## Acbd6 Acyl-CoA-binding domain-containing protein 6, Mus musculus

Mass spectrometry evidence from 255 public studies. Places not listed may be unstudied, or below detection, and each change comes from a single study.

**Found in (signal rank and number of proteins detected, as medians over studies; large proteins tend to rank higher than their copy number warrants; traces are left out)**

mammary tumor cells	no. 570 of 2700 (1 study)
midbrain	no. 1400 of 5100 (1 study)
cortex	no. 1600 of 5400 (2 studies, 940 to 2300)
nucleus accumbens	no. 1700 of 5400 (1 study)
round spermatids	no. 1800 of 6100 (2 studies, 1600 to 2000)
lung tumor-derived cells	no. 1000 of 1800 (1 study)
thalamus	no. 2600 of 8800 (1 study)
prefrontal cortex	no. 2100 of 5600 (4 studies, 1700 to 2500)
reticulocytes	no. 1400 of 2500 (1 study)
spinal cord	no. 2100 of 5400 (2 studies, 1900 to 2300)
cerebral cortex	no. 2300 of 6500 (10 studies, middle half 1900 to 3000)
ML-1 cells	no. 2400 of 7000 (1 study)
spermatocytes	no. 2500 of 7000 (1 study)
spinal cord stem cell cultures	no. 2700 of 7700 (1 study)
B16-F10 cells	no. 2600 of 7400 (1 study)
hypothalamus	no. 2500 of 6200 (6 studies, 1400 to 3200)
C2C12 myotubes	no. 1900 of 3600 (1 study)
corpus callosum	no. 2300 of 5100 (2 studies, 2000 to 2600)
testis	no. 2700 of 7200 (5 studies, 2000 to 4400)
brain	no. 2400 of 5500 (36 studies, middle half 2200 to 2600)
lens fiber cells	no. 1600 of 2400 (1 study)
spermatogonia	no. 2600 of 5900 (2 studies, 2200 to 3000)
LLC cells	no. 2500 of 5500 (1 study)
neuroblastoma tumor	no. 3100 of 8200 (2 studies, 3000 to 3100)
NIH-3T3 cells	no. 2800 of 6800 (3 studies, 2100 to 3300)
hippocampus	no. 2400 of 4800 (31 studies, middle half 2200 to 2900)
mIMCD3 cells	no. 2500 of 5400 (1 study)
forebrain	no. 3100 of 7600 (1 study)
pancreatic cancer organoids	no. 2600 of 5100 (1 study)
cerebellum	no. 3000 of 6900 (3 studies, 1900 to 3300)
hippocampal neurons	no. 3100 of 7300 (2 studies, 2400 to 3900)
CLU177 cells	no. 2400 of 4100 (1 study)
retina	no. 3300 of 7700 (1 study)
skin fibroblasts	no. 2800 of 5400 (1 study)
activated CD4+ T cells	no. 2600 of 4800 (1 study)
BV-2 cells	no. 3200 of 7100 (2 studies, 2500 to 3900)
neocortex	no. 2800 of 5100 (1 study)
embryo head	no. 3300 of 7400 (1 study)
B16 cells	no. 2900 of 5600 (1 study)
immortalized macrophages	no. 2800 of 4900 (1 study)
cortical neurons	no. 3000 of 5500 (7 studies, 1700 to 3400)
cortical neurons (Mus musculus with West Nile virus)	no. 2800 of 4800 (1 study)
striatum	no. 3000 of 5700 (7 studies, 1200 to 4800)
embryonic stem cells	no. 3200 of 6200 (8 studies, middle half 2700 to 3500)
podocytes	no. 3500 of 7400 (1 study)
BMA3.1A7 cells	no. 3100 of 5500 (1 study)
Pfa1 cells	no. 2700 of 4100 (1 study)
NSC-34 cells	no. 3400 of 6300 (1 study)
hippocampal CA pyramidal cell layer	no. 2600 of 3800 (1 study)
intestine	no. 3400 of 6000 (2 studies, 2600 to 4100)
cultured hippocampal neurons	no. 2900 of 4400 (1 study)
CD8+ T cells	no. 3800 of 7400 (6 studies, 3500 to 5000)
Ba/F3 cells	no. 3300 of 5300 (2 studies, 3200 to 3300)
E0771 cells	no. 3500 of 6000 (1 study)
pancreatic epithelial cells	no. 3300 of 5400 (1 study)
Hoxb8 progenitor cells	no. 3100 of 4800 (1 study)
somites	no. 3900 of 7500 (1 study)
femur	no. 3600 of 6200 (1 study)
brown adipose tissue	no. 3400 of 5700 (2 studies, 2700 to 4200)
colon	no. 4300 of 8700 (2 studies, 3600 to 5000)
pancreatic islets	no. 3500 of 5900 (1 study)
primary myoblasts	no. 3500 of 6000 (1 study)
embryo	no. 3500 of 5700 (1 study)
head	no. 3500 of 5800 (1 study)
posterior presomitic mesoderm	no. 4000 of 7400 (1 study)
anterior presomitic mesoderm	no. 4100 of 7500 (1 study)
embryonic cerebral cortex	no. 3700 of 6200 (2 studies, 3400 to 4000)
small cell lung cancer cells	no. 3600 of 5700 (1 study)
embryonic fibroblasts	no. 4000 of 6900 (12 studies, middle half 3300 to 4200)
neural retina	no. 3800 of 6200 (2 studies, 3100 to 4400)
iKras PDAC cells	no. 3400 of 5100 (1 study)
N9 microglia	no. 3800 of 6300 (1 study)
sciatic nerve	no. 4000 of 6700 (4 studies, 2900 to 4500)
immortalized bone marrow-derived macrophages	no. 3900 of 6300 (1 study)
paw skin	no. 4100 of 6900 (2 studies, 3900 to 4400)
pluripotent stem cells	no. 4100 of 7000 (1 study)
lung fibroblasts	no. 4200 of 7100 (1 study)
C2C12 cells	no. 3900 of 6100 (2 studies, 2800 to 4900)
mast cells	no. 4100 of 6600 (1 study)
T cells	no. 4200 of 6800 (2 studies, 4100 to 4200)
thoracic aorta	no. 4500 of 7900 (1 study)
ovary	no. 4500 of 7900 (1 study)
dorsal root ganglion	no. 4500 of 7900 (3 studies, 2000 to 4800)
glomerulus	no. 4100 of 6300 (1 study)
B cells	no. 4400 of 7500 (1 study)
γδT17 cells	no. 4000 of 6100 (1 study)
astrocytes	no. 4000 of 6200 (1 study)
cultured microglia	no. 4300 of 7000 (1 study)
LM3 cells	no. 3900 of 5800 (1 study)
glomeruli	no. 5100 of 9700 (1 study)
microglia	no. 4300 of 6700 (4 studies, 3800 to 6000)
liver	no. 4400 of 7000 (12 studies, middle half 2600 to 4900)
spleen	no. 4700 of 8100 (4 studies, 3600 to 5200)
Hepa 1-6 cells	no. 4700 of 7800 (1 study)
skeletal muscle	no. 4600 of 7500 (2 studies, 4300 to 4900)
J774A.1 cells	no. 4100 of 5900 (1 study)
kidney	no. 4800 of 7900 (3 studies, 4100 to 4900)
IMG microglial cells	no. 4700 of 7700 (2 studies, 4400 to 5100)
cytotoxic T cells	no. 4200 of 6000 (3 studies, 3300 to 4500)
blood progenitor cells	no. 4900 of 8300 (1 study)
liver sinusoidal endothelial cells	no. 4400 of 6500 (1 study)
RAW264.7 cells	no. 4300 of 6200 (1 study)
gonadal adipose tissue	no. 4300 of 6400 (1 study)
lung	no. 4800 of 7700 (2 studies, 4100 to 5500)
MutuDC cells	no. 4400 of 6400 (1 study)
hippocampal graft (Homo sapiens with Mus musculus)	no. 4800 of 7600 (1 study)
pancreatic cancer cells	no. 4700 of 7100 (1 study)
forearm bone	no. 4500 of 6400 (1 study)
brain endothelial cells	no. 4800 of 7200 (1 study)
CD4+ T cells	no. 4800 of 7000 (2 studies, 4200 to 5500)
gonadal white adipocytes	no. 5100 of 7600 (1 study)
kidney glomerulus	no. 5500 of 8800 (1 study)
MIN6 cells	no. 5400 of 8300 (1 study)
thymus	no. 5300 of 8000 (1 study)
fibroblasts	no. 5500 of 7900 (1 study)

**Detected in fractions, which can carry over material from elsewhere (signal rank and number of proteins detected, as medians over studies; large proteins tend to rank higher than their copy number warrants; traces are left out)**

hippocampus, cytosol	no. 2300 of 7800 (1 study)

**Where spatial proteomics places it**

cytoplasm	liver

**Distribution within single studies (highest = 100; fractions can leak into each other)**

brain 100, liver 57, kidney 50
brain 100, gonadal adipose tissue 30, skeletal muscle 26, liver 24, down to bone marrow 15
dorsal spinal cord 100, sciatic nerve 57, paw skin 50, dorsal root ganglion 49
fractions of neural stem cells: cytosol 100, whole 48, nucleus 11

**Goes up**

primary B cells from mouse lymph nodes, activated in culture; LPS + IL-4 stimulation vs naive: quantified only in LPS + IL-4 (n=3)
primary B cells from mouse lymph nodes; activated vs naive: 14-fold (n=3)
CD19+ B cells sorted from lymph nodes of adult C57BL/6 mice; LPS and IL-4 (24 h) vs naive: 5.2-fold (n=3)
sorted CD45-intermediate B220-intermediate IgM-negative pro- and pre-B cell precursors from bone marrow of mice; leukemia with heterozygous mutant IL7R vs control pro/pre-B cells: quantified only in IL7R het leukemia (n=3)
sorted CD45-intermediate B220-intermediate IgM-negative pro- and pre-B cell precursors from bone marrow of mice; leukemia with homozygous mutant IL7R vs control pro/pre-B cells: quantified only in IL7R hom leukemia (n=3)
primary CD4+ T cells from mice transduced with an empty vector; CD3/CD28 activation for 24 h vs non-stimulated, empty vector: 1.8-fold (n=4)
primary CD4+ T cells from mice transduced with an empty vector; CD3/CD28 activation for 48 h vs non-stimulated, empty vector: 1.8-fold (n=4)
CD8+ T cells from wild-type mice; CD3/CD28 stimulation for 48 h vs not stimulated, Foxk1 knockout: 2.6-fold (n=4)
mouse E14Tg2a embryonic stem cells; serum/LIF steady state vs 2iL ground state: quantified only in SL steady state (n=3)
mouse embryonic stem cell-derived gastruloids; 72 h vs 0 h: quantified only in 72 h (n=3)
mouse embryonic stem cell-derived gastruloids; 96 h vs 0 h: quantified only in 96 h (n=3)
mouse embryonic stem cell-derived gastruloids; 120 h vs 0 h: quantified only in 120 h (n=3)
immortalized bone-marrow-derived macrophages from mice; Pam3CSK4 priming then transfected Kdo2-lipid A vs untreated: 2.7-fold (n=3)
immortalized bone-marrow-derived macrophages from mice; Pam3CSK4 priming then transfected lipid IVa vs untreated: 2.6-fold (n=3)
immortalized mouse macrophages (wild type); LPS (6 h) vs untreated: 1.6-fold (n=3)
cultured mouse keratinocytes co-cultured with dermal fibroblasts; Foxn1 overexpression vs GFP control, both in hypoxia: 2.1-fold
mouse kidney medullary (KM) cells; ethanol vs untreated, in wild-type cells: 2.2-fold (n=3)
subcutaneous white adipose tissue of male C57BL/6J mice; cold (5 °C) vs thermoneutral (30 °C), 3 weeks: 1.9-fold (n=5)
testes of adult mice; Mov10l1 conditional knockout vs littermate control: 1.7-fold (n=5)

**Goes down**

primary B cells from mouse lymph nodes, activated in culture; rapamycin vs no rapamycin, both with anti-IgM + anti-CD40 + IL-4: 2.2-fold (n=3)
primary B cells from mouse lymph nodes; MYCi361 vs untreated, both activated: 2-fold (n=3)
mouse Ba/F3 cells expressing FLT3-ITD with the insertion in the juxtamembrane domain; quizartinib (24 h) vs untreated: quantified only in JMD untreated (n=4)
mouse Ba/F3 cells expressing FLT3-ITD with the insertion in the tyrosine kinase domain; quizartinib (24 h) vs untreated: 2.1-fold (n=4)
mouse E14 embryonic stem cells; mTOR inhibitor (48 h) vs untreated: 2.5-fold (n=3)
mouse EPP2 pancreatic cancer cells with doxycycline-induced Cas9; 50 nM rapamycin (40 h) vs DMSO in Ctu1 knockout cells: 1.5-fold (n=5)
CD11b-positive microglia isolated from cerebrum of mice; APP NL-G-F knock-in vs wild type, 12 months old: 1.5-fold (n=3)
oocytes isolated from mouse ovaries; postnatal day 5 vs day 2: 1.6-fold (n=6)
primary hepatocytes isolated from liver of adult male C57BL/6NTac mice and 2D-cultured vs liver of adult male C57BL/6NTac mice; 24 h 2D culture of primary hepatocytes vs whole liver: 2.2-fold (n=8)

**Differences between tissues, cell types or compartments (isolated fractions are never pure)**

extracellular vesicles from mouse 4T1 breast cancer cells; MoVes vs large EVs: 3.2-fold lower (n=3)
Mus musculus; brain capillary fraction vs whole brain lysate: quantified only in whole brain (n=4)
Mus musculus; isolated brain endothelial cells vs full brain tissue: 11-fold lower (n=4)
Mus musculus; cerebellum vs frontal cortex: 1.7-fold lower (n=8)
Mus musculus; dorsal spinal cord vs dorsal root ganglia: 2-fold higher (n=6)
Mus musculus; kidney vs brain: 2-fold lower (n=2)
Mus musculus; liver vs brain: 1.8-fold lower (n=2)
mouse neural stem cells; nucleus vs whole cell input: 4-fold lower (n=4)
mouse neural stem cells; nucleus vs cytosol: 8.7-fold lower (n=4)